Title: Snrnp27 (U4/U6.U5 small nuclear ribonucleoprotein 27 kDa protein) in Rattus norvegicus [D3ZR17]

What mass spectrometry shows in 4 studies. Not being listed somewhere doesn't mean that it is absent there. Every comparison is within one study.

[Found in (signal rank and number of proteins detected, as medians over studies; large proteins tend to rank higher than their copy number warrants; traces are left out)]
INS-1E cells [rank 2500 of 10000 (1 study)]
R28 cells [rank 2600 of 4200 (1 study)]
neurointermediate lobe of pituitary [rank 4100 of 6800 (1 study)]

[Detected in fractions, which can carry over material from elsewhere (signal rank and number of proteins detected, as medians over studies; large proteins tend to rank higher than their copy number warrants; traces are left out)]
INS-1E cells, nucleus [rank 590 of 9300 (1 study)]
INS-1E cells, membranes [rank 2700 of 9300 (1 study)]

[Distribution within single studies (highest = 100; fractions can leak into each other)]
fractions of INS-1E cells: nucleus 100, whole 11, membranes 9, cytoplasm 3

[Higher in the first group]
3 days of differentiation vs undifferentiated myoblasts [membrane-enriched fraction of rat L6 myoblast cell line differentiated into myotubes]: 1.9-fold (n=3)
7-day myotubes vs undifferentiated myoblasts [membrane-enriched fraction of rat L6 myoblast cell line differentiated into myotubes]: 2.5-fold (n=3)

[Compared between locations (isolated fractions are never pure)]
cytoplasm vs total lysate [Rattus norvegicus INS-1E cells]: 5-fold lower (n=3)
membrane fraction vs total lysate [Rattus norvegicus INS-1E cells]: 1.5-fold lower (n=3)
nucleus vs total lysate [Rattus norvegicus INS-1E cells]: 8.9-fold higher (n=3)